== PET309 Mitochondrial COX1 translation regulator PET309, Saccharomyces cerevisiae ==

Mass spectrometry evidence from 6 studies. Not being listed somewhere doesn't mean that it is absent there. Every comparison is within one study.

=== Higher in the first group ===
* oleate vs glucose as carbon source [whole cells of Saccharomyces cerevisiae strain BY4741]: 2.2-fold (n=4)

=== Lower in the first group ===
* nitrogen limitation (C/N 30) vs carbon limitation [Saccharomyces cerevisiae chemostat cultures at dilution rate 0.2 per hour]: 1.8-fold (n=2)
* nitrogen limitation (C/N 50) vs carbon limitation [Saccharomyces cerevisiae chemostat cultures at dilution rate 0.2 per hour]: 2.6-fold (n=2)
* nitrogen limitation (C/N 115) vs carbon limitation [Saccharomyces cerevisiae chemostat cultures at dilution rate 0.2 per hour]: 2.8-fold (n=2)
* Zeocin vs untreated, in wild-type cells [chromatin fraction of alpha-factor G1-arrested Saccharomyces cerevisiae cells]: 1.5-fold (n=3)
* rrp6 deletion vs wild type, both naive [Saccharomyces cerevisiae BY4741 rrp6 deletion cells vs Saccharomyces cerevisiae BY4741 wild-type cells]: 4.7-fold (n=4)

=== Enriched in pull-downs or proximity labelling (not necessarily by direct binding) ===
* HA-PUB1 WT pull-down vs background control pull-down [anti-HA pull-downs from Saccharomyces cerevisiae cell lysates]: 3.3-fold (n=5)
* Phb2-FLAG pull-down vs untagged wild-type control, LDS elution [anti-FLAG pull-downs from lysed mitochondria of Saccharomyces cerevisiae]: 5.4-fold (n=3)